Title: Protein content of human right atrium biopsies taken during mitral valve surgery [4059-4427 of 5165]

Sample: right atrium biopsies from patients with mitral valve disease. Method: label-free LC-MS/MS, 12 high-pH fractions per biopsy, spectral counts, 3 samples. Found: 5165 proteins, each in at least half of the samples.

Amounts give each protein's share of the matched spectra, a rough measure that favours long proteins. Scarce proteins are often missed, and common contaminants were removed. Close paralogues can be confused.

EFNB1 (Ephrin-B1): 17 ppm; PAPSS2 (Bifunctional 3'-phosphoadenosine 5'-phosphosulfate synthase 2): 17 ppm; TAF7 (Transcription initiation factor TFIID subunit 7): 17 ppm; PRPSAP1 (Phosphoribosyl pyrophosphate synthase-associated protein 1): 17 ppm; HSF1 (Heat shock factor protein 1): 17 ppm; CBX5 (Chromobox protein homolog 5): 17 ppm; DRAP1 (Dr1-associated corepressor): 17 ppm; CDC34 (Ubiquitin-conjugating enzyme E2 R1): 17 ppm; SAMD9 (Sterile alpha motif domain-containing protein 9): 17 ppm; NAA35 (N-alpha-acetyltransferase 35, NatC auxiliary subunit): 17 ppm; OXNAD1 (Oxidoreductase NAD-binding domain-containing protein 1): 17 ppm; PDCL3 (Phosducin-like protein 3): 17 ppm; ANGPTL2 (Angiopoietin-related protein 2): 17 ppm; WIPI2 (WD repeat domain phosphoinositide-interacting protein 2): 17 ppm; IWS1 (Protein IWS1 homolog): 17 ppm; CYP2J2 (Cytochrome P450 2J2): 17 ppm; FEN1 (Flap endonuclease 1): 17 ppm; MARS2 (Methionine--tRNA ligase, mitochondrial): 17 ppm.
HTD2 (Hydroxyacyl-thioester dehydratase type 2, mitochondrial): 17 ppm; BTD (Biotinidase): 17 ppm; ADGRE5 (Adhesion G protein-coupled receptor E5): 17 ppm; MRPL33 (Large ribosomal subunit protein bL33m): 17 ppm; PPP2CA (Serine/threonine-protein phosphatase 2A catalytic subunit alpha isoform): 17 ppm; DPH6 (Diphthine--ammonia ligase): 17 ppm; EIF6 (Eukaryotic translation initiation factor 6): 17 ppm; ATAD2 (ATPase family AAA domain-containing protein 2): 17 ppm; PYCARD (Apoptosis-associated speck-like protein containing a CARD): 17 ppm; GGCX (Vitamin K-dependent gamma-carboxylase): 17 ppm; DCAF11 (DDB1- and CUL4-associated factor 11): 17 ppm; HMGN5 (High mobility group nucleosome-binding domain-containing protein 5): 17 ppm; TBK1 (Serine/threonine-protein kinase TBK1): 17 ppm; FER (Tyrosine-protein kinase Fer): 17 ppm; CCPG1 (Cell cycle progression protein 1): 17 ppm; QRICH1 (Transcriptional regulator QRICH1): 17 ppm; U2AF1 (Splicing factor U2AF 35 kDa subunit): 17 ppm; RNASET2 (Ribonuclease T2): 17 ppm.
PPP6R1 (Serine/threonine-protein phosphatase 6 regulatory subunit 1): 17 ppm; FASTKD5 (FAST kinase domain-containing protein 5, mitochondrial): 17 ppm; IRF2BP1 (Interferon regulatory factor 2-binding protein 1): 17 ppm; COL4A2 (Collagen alpha-2(IV) chain): 17 ppm; RALBP1 (RalA-binding protein 1): 17 ppm; RBBP5 (Retinoblastoma-binding protein 5): 17 ppm; C1orf50 (Uncharacterized protein C1orf50): 17 ppm; RUSF1 (RUS family member 1): 17 ppm; THY1 (Thy-1 membrane glycoprotein): 17 ppm; TTC19 (Tetratricopeptide repeat protein 19, mitochondrial): 17 ppm; TRAF6 (TNF receptor-associated factor 6): 17 ppm; TMTC3 (Protein O-mannosyl-transferase TMTC3): 17 ppm; PPIC (Peptidyl-prolyl cis-trans isomerase C): 17 ppm; SNRPE (Small nuclear ribonucleoprotein E): 17 ppm; C2CD5 (C2 domain-containing protein 5): 17 ppm; AMPD3 (AMP deaminase 3): 17 ppm; ARHGEF10L (Rho guanine nucleotide exchange factor 10-like protein): 16 ppm, seen in 2 of 3; RGL2 (Ral guanine nucleotide dissociation stimulator-like 2): 16 ppm, seen in 2 of 3.
TPRKB (EKC/KEOPS complex subunit TPRKB): 16 ppm; STX16 (Syntaxin-16): 16 ppm; IFIT5 (Interferon-induced protein with tetratricopeptide repeats 5): 16 ppm; COPZ2 (Coatomer subunit zeta-2): 16 ppm; ADPRH (ADP-ribosylhydrolase ARH1): 16 ppm; FBXL20 (F-box/LRR-repeat protein 20): 16 ppm; ALG11 (GDP-Man:Man(3)GlcNAc(2)-PP-Dol alpha-1,2-mannosyltransferase): 16 ppm; SEPHS2 (Selenide, water dikinase 2): 16 ppm; COG2 (Conserved oligomeric Golgi complex subunit 2): 16 ppm; UQCC1 (Ubiquinol-cytochrome c reductase complex assembly factor 1): 16 ppm; DYNLT1 (Dynein light chain Tctex-type 1): 16 ppm; NOS3 (Nitric oxide synthase 3): 16 ppm; ARHGAP31 (Rho GTPase-activating protein 31): 16 ppm; NARS2 (Asparaginyl-tRNA synthetase): 16 ppm; MTURN (Maturin): 16 ppm; PEF1 (Peflin): 16 ppm; SARDH (Sarcosine dehydrogenase, mitochondrial): 16 ppm; MSH2 (DNA mismatch repair protein Msh2): 16 ppm.
HACD3 (Very-long-chain (3R)-3-hydroxyacyl-CoA dehydratase 3): 16 ppm; TPRG1L (Tumor protein p63-regulated gene 1-like protein): 16 ppm, seen in 2 of 3; TRARG1 (Trafficking regulator of GLUT4 1): 16 ppm, seen in 2 of 3; GANC (Neutral alpha-glucosidase C): 16 ppm, seen in 2 of 3; GDPGP1 (GDP-D-glucose phosphorylase 1): 16 ppm; SNX7 (Sorting nexin-7): 16 ppm; PLA2G4C (Cytosolic phospholipase A2 gamma): 16 ppm; LBP (Lipopolysaccharide-binding protein): 16 ppm; OSTF1 (Osteoclast-stimulating factor 1): 16 ppm; CAMP (Cathelicidin antimicrobial peptide): 16 ppm; ABTB2 (Ankyrin repeat and BTB/POZ domain-containing protein 2): 16 ppm; SDHD (Succinate dehydrogenase [ubiquinone] cytochrome b small subunit, mitochondrial): 16 ppm, seen in 2 of 3; BLOC1S1 (Biogenesis of lysosome-related organelles complex 1 subunit 1): 16 ppm, seen in 2 of 3; CAPN7 (Calpain-7): 16 ppm, seen in 2 of 3; RAB6B (Ras-related protein Rab-6B): 16 ppm, seen in 2 of 3; NUP107 (Nuclear pore complex protein Nup107): 16 ppm, seen in 2 of 3; DAPK2 (Death-associated protein kinase 2): 16 ppm, seen in 2 of 3; FGF12 (Fibroblast growth factor 12): 16 ppm, seen in 2 of 3.
CFAP20 (Cilia- and flagella-associated protein 20): 16 ppm, seen in 2 of 3; MCC (Colorectal mutant cancer protein): 16 ppm, seen in 2 of 3; URM1 (Ubiquitin-related modifier 1): 16 ppm, seen in 2 of 3; TEFM (Transcription elongation factor, mitochondrial): 16 ppm, seen in 2 of 3; UEVLD (Ubiquitin-conjugating enzyme E2 variant 3): 16 ppm, seen in 2 of 3; CTNNBL1 (Beta-catenin-like protein 1): 16 ppm, seen in 2 of 3; CPSF1 (Cleavage and polyadenylation specificity factor subunit 1): 16 ppm, seen in 2 of 3; NUP155 (Nuclear pore complex protein Nup155): 16 ppm, seen in 2 of 3; AGPAT3 (1-acyl-sn-glycerol-3-phosphate acyltransferase gamma): 16 ppm, seen in 2 of 3; ACAD11 (Acyl-CoA dehydrogenase family member 11): 16 ppm, seen in 2 of 3; NFASC (Neurofascin): 15 ppm, seen in 2 of 3; MTLN (Mitoregulin): 15 ppm, seen in 2 of 3; MYH2 (Myosin-2): 15 ppm; TRIM2 (Tripartite motif-containing protein 2): 15 ppm; CCN5 (CCN family member 5): 15 ppm; IGLV2-8 (Immunoglobulin lambda variable 2-8): 15 ppm; XRCC1 (DNA repair protein XRCC1): 15 ppm; IGLV2-11 (Immunoglobulin lambda variable 2-11): 15 ppm, seen in 2 of 3.
TAF10 (Transcription initiation factor TFIID subunit 10): 15 ppm, seen in 2 of 3; LSAMP (Limbic system-associated membrane protein): 15 ppm, seen in 2 of 3; PDGFRA (Platelet-derived growth factor receptor alpha): 15 ppm, seen in 2 of 3; SIPA1L2 (Signal-induced proliferation-associated 1-like protein 2): 15 ppm; DTNB (Dystrobrevin beta): 15 ppm; TSR2 (Pre-rRNA-processing protein TSR2 homolog): 15 ppm; MYCT1 (Myc target protein 1): 15 ppm; TRPT1 (tRNA 2'-phosphotransferase 1): 15 ppm, seen in 2 of 3; BLOC1S4 (Biogenesis of lysosome-related organelles complex 1 subunit 4): 15 ppm, seen in 2 of 3; HACD1 (Very-long-chain (3R)-3-hydroxyacyl-CoA dehydratase 1): 15 ppm, seen in 2 of 3; IMP4 (U3 small nucleolar ribonucleoprotein protein IMP4): 15 ppm; NOVA2 (RNA-binding protein Nova-2): 15 ppm; IFIT3 (Interferon-induced protein with tetratricopeptide repeats 3): 15 ppm; PTBP2 (Polypyrimidine tract-binding protein 2): 15 ppm; COMMD6 (COMM domain-containing protein 6): 15 ppm; ARL2BP (ADP-ribosylation factor-like protein 2-binding protein): 15 ppm; PPP1R8 (Nuclear inhibitor of protein phosphatase 1): 14 ppm; POLB (DNA polymerase beta): 14 ppm.
RTF2 (Replication termination factor 2): 14 ppm; BTN2A1 (Butyrophilin subfamily 2 member A1): 14 ppm; ARHGEF28 (Rho guanine nucleotide exchange factor 28): 14 ppm; PATJ (InaD-like protein): 14 ppm; PNN (Pinin): 14 ppm; CRISP3 (Cysteine-rich secretory protein 3): 14 ppm; SAFB2 (Scaffold attachment factor B2): 14 ppm; USP25 (Ubiquitin carboxyl-terminal hydrolase 25): 14 ppm, seen in 2 of 3; FAM120C (Constitutive coactivator of PPAR-gamma-like protein 2): 14 ppm, seen in 2 of 3; PDZD2 (PDZ domain-containing protein 2): 14 ppm, seen in 2 of 3; PTDSS2 (Phosphatidylserine synthase 2): 14 ppm, seen in 2 of 3; FBXO30 (F-box only protein 30): 14 ppm, seen in 2 of 3; COPS9 (COP9 signalosome complex subunit 9): 14 ppm, seen in 2 of 3; XIRP2 (Xin actin-binding repeat-containing protein 2): 14 ppm, seen in 2 of 3; MNDA (Myeloid cell nuclear differentiation antigen): 14 ppm; JAK1 (Tyrosine-protein kinase JAK1): 14 ppm; MRPL51 (Large ribosomal subunit protein mL51): 14 ppm; PGGT1B (Geranylgeranyl transferase type-1 subunit beta): 14 ppm.
NOLC1 (Nucleolar and coiled-body phosphoprotein 1): 14 ppm; DNLZ (DNL-type zinc finger protein): 14 ppm; BMP2K (BMP-2-inducible protein kinase): 14 ppm; CD47 (Leukocyte surface antigen CD47): 14 ppm; BNIP3 (BCL2/adenovirus E1B 19 kDa protein-interacting protein 3): 14 ppm; TXLNG (Gamma-taxilin): 14 ppm; TRA2A (Transformer-2 protein homolog alpha): 14 ppm; SF3B6 (Splicing factor 3B subunit 6): 14 ppm; NTN4 (Netrin-4): 14 ppm; SCOC (Short coiled-coil protein): 14 ppm; SMOC1 (SPARC-related modular calcium-binding protein 1): 14 ppm; LYSMD1 (LysM and putative peptidoglycan-binding domain-containing protein 1): 14 ppm; TFEB (Transcription factor EB): 14 ppm; VWA5A (von Willebrand factor A domain-containing protein 5A): 14 ppm; GTPBP6 (Putative GTP-binding protein 6): 14 ppm; GABARAPL1 (Gamma-aminobutyric acid receptor-associated protein-like 1): 14 ppm; COLEC11 (Collectin-11): 14 ppm; RCC2 (Protein RCC2): 14 ppm.
POGLUT1 (Protein O-glucosyltransferase 1): 14 ppm; AOX1 (Aldehyde oxidase): 14 ppm; RABGGTB (Geranylgeranyl transferase type-2 subunit beta): 14 ppm; TSC22D1 (TSC22 domain family protein 1): 14 ppm; ANKHD1 (Ankyrin repeat and KH domain-containing protein 1): 14 ppm; AFG2B (ATPase family gene 2 protein homolog B): 14 ppm; TTC9C (Tetratricopeptide repeat protein 9C): 14 ppm; ACE (Angiotensin-converting enzyme): 14 ppm; RELL1 (RELT-like protein 1): 14 ppm; TLE5 (TLE family member 5): 14 ppm; AMPD2 (AMP deaminase 2): 14 ppm; ZC2HC1A (Zinc finger C2HC domain-containing protein 1A): 14 ppm; NISCH (Nischarin): 14 ppm; IGKV4-1 (Immunoglobulin kappa variable 4-1): 14 ppm; OCIAD2 (OCIA domain-containing protein 2): 14 ppm; SLC12A7 (Solute carrier family 12 member 7): 14 ppm; PPIP5K2 (Inositol hexakisphosphate and diphosphoinositol-pentakisphosphate kinase 2): 14 ppm; VEZF1 (Vascular endothelial zinc finger 1): 14 ppm.
JPH1 (Junctophilin-1): 14 ppm; SIN3A (Paired amphipathic helix protein Sin3a): 14 ppm; TGFBRAP1 (Transforming growth factor-beta receptor-associated protein 1): 14 ppm; WDR18 (WD repeat-containing protein 18): 14 ppm; DVL3 (Segment polarity protein dishevelled homolog DVL-3): 14 ppm; CLNS1A (Methylosome subunit pICln): 14 ppm; MTM1 (Myotubularin): 14 ppm; USP39 (Ubiquitin carboxyl-terminal hydrolase 39): 14 ppm; NGFR (Tumor necrosis factor receptor superfamily member 16): 14 ppm; GTF3C3 (General transcription factor 3C polypeptide 3): 14 ppm; TOMM7 (Mitochondrial import receptor subunit TOM7 homolog): 14 ppm; KCNB2 (Potassium voltage-gated channel subfamily B member 2): 14 ppm; IGKV6D-21 (Immunoglobulin kappa variable 6D-21): 14 ppm; CFAP418 (Cilia- and flagella-associated protein 418): 14 ppm; LYNX1 (Ly-6/neurotoxin-like protein 1): 14 ppm; CERS6 (Ceramide synthase 6): 14 ppm; NHSL2 (NHS-like protein 2): 14 ppm; CTSS (Cathepsin S): 14 ppm.
NEU1 (Sialidase-1): 14 ppm; TGOLN2 (Trans-Golgi network integral membrane protein 2): 14 ppm; BCR (Breakpoint cluster region protein): 14 ppm; DDX60 (Probable ATP-dependent RNA helicase DDX60): 14 ppm; MRPL42 (Large ribosomal subunit protein mL42): 14 ppm; ARMCX3 (Armadillo repeat-containing X-linked protein 3): 14 ppm; TK2 (Thymidine kinase 2, mitochondrial): 14 ppm; BRCA2 (Breast cancer type 2 susceptibility protein): 14 ppm; MRPL54 (Large ribosomal subunit protein mL54): 14 ppm; ARF6 (ADP-ribosylation factor 6): 14 ppm; ZNF428 (Zinc finger protein 428): 14 ppm; FAM241B (Protein FAM241B): 14 ppm; CDK16 (Cyclin-dependent kinase 16): 14 ppm; LMBRD2 (G-protein coupled receptor-associated protein LMBRD2): 14 ppm; RCAN1 (Calcipressin-1): 14 ppm; SDHAF1 (Succinate dehydrogenase assembly factor 1, mitochondrial): 14 ppm, seen in 2 of 3; MARK2 (Serine/threonine-protein kinase MARK2): 14 ppm, seen in 2 of 3; ANKRD13A (Ankyrin repeat domain-containing protein 13A): 14 ppm, seen in 2 of 3.
ABCA6 (ATP-binding cassette sub-family A member 6): 14 ppm; CCDC92 (Coiled-coil domain-containing protein 92): 14 ppm; TRIO (Triple functional domain protein): 14 ppm; CTSH (Pro-cathepsin H): 14 ppm; UAP1 (UDP-N-acetylhexosamine pyrophosphorylase): 14 ppm; TCOF1 (Treacle protein): 14 ppm; SDF2 (Stromal cell-derived factor 2): 14 ppm; GNAI1 (Guanine nucleotide-binding protein G(i) subunit alpha-1): 14 ppm; BAX (Apoptosis regulator BAX): 14 ppm; SRPX (Sushi repeat-containing protein SRPX): 14 ppm; POLR2C (DNA-directed RNA polymerase II subunit RPB3): 14 ppm; MYEF2 (Myelin expression factor 2): 14 ppm; AAMP (Angio-associated migratory cell protein): 14 ppm; SESN1 (Sestrin-1): 14 ppm; COL3A1 (Collagen alpha-1(III) chain): 14 ppm; AKAP8L (A-kinase anchor protein 8-like): 14 ppm; EMC4 (ER membrane protein complex subunit 4): 14 ppm; PDCD2L (Programmed cell death protein 2-like): 14 ppm.
ERGIC1 (Endoplasmic reticulum-Golgi intermediate compartment protein 1): 14 ppm; RGS3 (Regulator of G-protein signaling 3): 14 ppm; SHPK (Sedoheptulokinase): 14 ppm; MZT2A (Mitotic-spindle organizing protein 2A): 14 ppm; MTO1 (5-taurinomethyluridine-[tRNA] synthase subunit MTO1, mitochondrial): 14 ppm; WDR91 (WD repeat-containing protein 91): 14 ppm; RUFY3 (Protein RUFY3): 14 ppm; GSPT2 (Eukaryotic peptide chain release factor GTP-binding subunit ERF3B): 14 ppm; FBXO2 (F-box only protein 2): 14 ppm; TBC1D23 (TBC1 domain family member 23): 14 ppm; EMILIN2 (EMILIN-2): 14 ppm; TRAPPC1 (Trafficking protein particle complex subunit 1): 14 ppm; RNF126 (E3 ubiquitin-protein ligase RNF126): 14 ppm; TSSC4 (U5 small nuclear ribonucleoprotein TSSC4): 14 ppm; NAA25 (N-alpha-acetyltransferase 25, NatB auxiliary subunit): 14 ppm; ARFRP1 (ADP-ribosylation factor-related protein 1): 14 ppm; PTEN (Phosphatidylinositol 3,4,5-trisphosphate 3-phosphatase and dual-specificity protein phosphatase PTEN): 14 ppm; ASPN (Asporin): 14 ppm, seen in 2 of 3.
CDK11A (Cyclin-dependent kinase 11A): 14 ppm, seen in 2 of 3; LRRC39 (Leucine-rich repeat-containing protein 39): 14 ppm; PAPSS1 (Bifunctional 3'-phosphoadenosine 5'-phosphosulfate synthase 1): 14 ppm; SARM1 (NAD(+) hydrolase SARM1): 14 ppm; PRXL2B (Prostamide/prostaglandin F synthase): 14 ppm; AVEN (Cell death regulator Aven): 14 ppm; ARFGEF1 (Brefeldin A-inhibited guanine nucleotide-exchange protein 1): 14 ppm; SNRNP40 (U5 small nuclear ribonucleoprotein 40 kDa protein): 14 ppm; RANBP6 (Ran-binding protein 6): 14 ppm; ARHGEF37 (Rho guanine nucleotide exchange factor 37): 14 ppm; PPP1R11 (E3 ubiquitin-protein ligase PPP1R11): 14 ppm; POMGNT2 (Protein O-linked-mannose beta-1,4-N-acetylglucosaminyltransferase 2): 14 ppm; XAB2 (Pre-mRNA-splicing factor SYF1): 14 ppm; TOR1AIP2 (Torsin-1A-interacting protein 2): 14 ppm; MTSS1 (Protein MTSS 1): 14 ppm; THUMPD3 (tRNA (guanine(6)-N(2))-methyltransferase THUMP3): 14 ppm; OTULIN (Ubiquitin thioesterase otulin): 14 ppm; DNM1 (Dynamin-1): 14 ppm.
NT5DC2 (5'-nucleotidase domain-containing protein 2): 14 ppm, seen in 2 of 3; STEAP4 (Metalloreductase STEAP4): 14 ppm, seen in 2 of 3; ZMYND8 (MYND-type zinc finger-containing chromatin reader ZMYND8): 14 ppm, seen in 2 of 3; TEX264 (Testis-expressed protein 264): 14 ppm, seen in 2 of 3; SAT2 (Thialysine N-epsilon-acetyltransferase): 14 ppm, seen in 2 of 3; PRKD3 (Serine/threonine-protein kinase D3): 14 ppm, seen in 2 of 3; HLA-E (HLA class I histocompatibility antigen, alpha chain E): 14 ppm, seen in 2 of 3; MKNK1 (MAP kinase-interacting serine/threonine-protein kinase 1): 14 ppm, seen in 2 of 3; ARHGAP12 (Rho GTPase-activating protein 12): 14 ppm, seen in 2 of 3; PCID2 (PCI domain-containing protein 2): 14 ppm, seen in 2 of 3; GALNS (N-acetylgalactosamine-6-sulfatase): 14 ppm, seen in 2 of 3; BIRC6 (Dual E2 ubiquitin-conjugating enzyme/E3 ubiquitin-protein ligase BIRC6): 14 ppm, seen in 2 of 3; HECTD3 (E3 ubiquitin-protein ligase HECTD3): 14 ppm, seen in 2 of 3; SLPI (Antileukoproteinase): 14 ppm, seen in 2 of 3; APBB2 (Amyloid beta precursor protein binding family B member 2): 14 ppm, seen in 2 of 3; DHRSX (Polyprenol dehydrogenase): 14 ppm, seen in 2 of 3; ABCB6 (ATP-binding cassette sub-family B member 6): 14 ppm, seen in 2 of 3; PCYOX1L (Prenylcysteine oxidase 1-like): 14 ppm, seen in 2 of 3.
ARL8A (ADP-ribosylation factor-like protein 8A): 14 ppm, seen in 2 of 3; SCPEP1 (Retinoid-inducible serine carboxypeptidase): 14 ppm, seen in 2 of 3; ARMC8 (Armadillo repeat-containing protein 8): 14 ppm, seen in 2 of 3; ASCC3 (Activating signal cointegrator 1 complex subunit 3): 14 ppm, seen in 2 of 3; CASTOR2 (Cytosolic arginine sensor for mTORC1 subunit 2): 14 ppm, seen in 2 of 3; FAM83G (Protein FAM83G): 14 ppm, seen in 2 of 3; SNX8 (Sorting nexin-8): 14 ppm, seen in 2 of 3; PIK3C3 (Phosphatidylinositol 3-kinase catalytic subunit type 3): 14 ppm, seen in 2 of 3; ZNF638 (Zinc finger protein 638): 14 ppm, seen in 2 of 3; DPP8 (Dipeptidyl peptidase 8): 14 ppm, seen in 2 of 3; ZFYVE21 (Zinc finger FYVE domain-containing protein 21): 14 ppm, seen in 2 of 3; INSR (Insulin receptor): 14 ppm, seen in 2 of 3; AFAP1 (Actin filament-associated protein 1): 14 ppm, seen in 2 of 3; CDC23 (Cell division cycle protein 23 homolog): 14 ppm, seen in 2 of 3; RB1CC1 (RB1-inducible coiled-coil protein 1): 14 ppm, seen in 2 of 3; DHX32 (Putative pre-mRNA-splicing factor ATP-dependent RNA helicase DHX32): 14 ppm, seen in 2 of 3; TRIP12 (E3 ubiquitin-protein ligase TRIP12): 14 ppm, seen in 2 of 3; TRAPPC9 (Trafficking protein particle complex subunit 9): 14 ppm, seen in 2 of 3.
PDE2A (cGMP-dependent 3',5'-cyclic phosphodiesterase): 14 ppm, seen in 2 of 3; CCDC9 (Coiled-coil domain-containing protein 9): 14 ppm, seen in 2 of 3; ZNG1B (Zinc-regulated GTPase metalloprotein activator 1B): 14 ppm, seen in 2 of 3; BAIAP2 (BAR/IMD domain-containing adapter protein 2): 14 ppm, seen in 2 of 3; EPM2A (Laforin): 14 ppm, seen in 2 of 3; RIGI (Antiviral innate immune response receptor RIG-I): 14 ppm, seen in 2 of 3; FCHSD2 (F-BAR and double SH3 domains protein 2): 12 ppm, seen in 2 of 3; POLR2M (DNA-directed RNA polymerase II subunit GRINL1A): 12 ppm, seen in 2 of 3; MBNL2 (Muscleblind-like protein 2): 12 ppm, seen in 2 of 3; ARID4B (AT-rich interactive domain-containing protein 4B): 12 ppm; MEAK7 (MTOR-associated protein MEAK7): 12 ppm; ALDH1A3 (Retinaldehyde dehydrogenase 3): 12 ppm; HSF2 (Heat shock factor protein 2): 12 ppm; LRMDA (Leucine-rich melanocyte differentiation-associated protein): 12 ppm; GPX8 (Probable glutathione peroxidase 8): 12 ppm; BORCS6 (BLOC-1-related complex subunit 6): 12 ppm, seen in 2 of 3; KIAA1671 (Uncharacterized protein KIAA1671): 12 ppm, seen in 2 of 3; YTHDC1 (YTH domain-containing protein 1): 12 ppm, seen in 2 of 3.
HCN4 (Potassium/sodium hyperpolarization-activated cyclic nucleotide-gated channel 4): 12 ppm, seen in 2 of 3; VASN (Vasorin): 12 ppm, seen in 2 of 3; GPAA1 (GPI-anchor transamidase component GPAA1): 12 ppm, seen in 2 of 3; MICALL1 (MICAL-like protein 1): 12 ppm, seen in 2 of 3; CCDC85C (Coiled-coil domain-containing protein 85C): 12 ppm, seen in 2 of 3; CNOT3 (CCR4-NOT transcription complex subunit 3): 12 ppm, seen in 2 of 3; NUDCD1 (NudC domain-containing protein 1): 12 ppm, seen in 2 of 3; EP300 (Histone acetyltransferase p300): 12 ppm, seen in 2 of 3; PRRC2B (Protein PRRC2B): 12 ppm, seen in 2 of 3; NRIP2 (Nuclear receptor-interacting protein 2): 12 ppm, seen in 2 of 3; C4BPB (C4b-binding protein beta chain): 12 ppm; SUPT6H (Transcription elongation factor SPT6): 12 ppm; ANO10 (Anoctamin-10): 12 ppm; DACT3 (Dapper homolog 3): 12 ppm; GNL3 (Guanine nucleotide-binding protein-like 3): 12 ppm; CARMIL1 (F-actin-uncapping protein LRRC16A): 12 ppm; TMED8 (Protein TMED8): 12 ppm; CCDC88C (Protein Daple): 12 ppm.
ABHD12 (Lysophosphatidylserine lipase ABHD12): 12 ppm; DDX18 (ATP-dependent RNA helicase DDX18): 12 ppm; MDN1 (Midasin): 12 ppm; SLC12A4 (Solute carrier family 12 member 4): 12 ppm; EVI5L (EVI5-like protein): 12 ppm; MMP2 (72 kDa type IV collagenase): 12 ppm; ASAP2 (Arf-GAP with SH3 domain, ANK repeat and PH domain-containing protein 2): 12 ppm; PPP1R13B (Apoptosis-stimulating of p53 protein 1): 12 ppm; SELL (L-selectin): 12 ppm; FBXO38 (F-box only protein 38): 12 ppm; FOXK1 (Forkhead box protein K1): 12 ppm; TSPAN18 (Tetraspanin-18): 12 ppm; BLOC1S3 (Biogenesis of lysosome-related organelles complex 1 subunit 3): 12 ppm; SCAF8 (SR-related and CTD-associated factor 8): 12 ppm; THBD (Thrombomodulin): 12 ppm; SBK2 (Serine/threonine-protein kinase SBK2): 12 ppm; POLR2H (DNA-directed RNA polymerases I, II, and III subunit RPABC3): 12 ppm; PPIG (Peptidyl-prolyl cis-trans isomerase G): 12 ppm.
FGD5 (FYVE, RhoGEF and PH domain-containing protein 5): 12 ppm; GDAP1 (Ganglioside-induced differentiation-associated protein 1): 12 ppm; ADH1C (Alcohol dehydrogenase 1C): 12 ppm; TM9SF4 (Transmembrane 9 superfamily member 4): 12 ppm; OSBPL8 (Oxysterol-binding protein-related protein 8): 12 ppm; ASCC2 (Activating signal cointegrator 1 complex subunit 2): 12 ppm; HOPX (Homeodomain-only protein): 12 ppm; CSTF2T (Cleavage stimulation factor subunit 2 tau variant): 12 ppm, seen in 2 of 3; PDK4 ([Pyruvate dehydrogenase (acetyl-transferring)] kinase isozyme 4, mitochondrial): 12 ppm, seen in 2 of 3.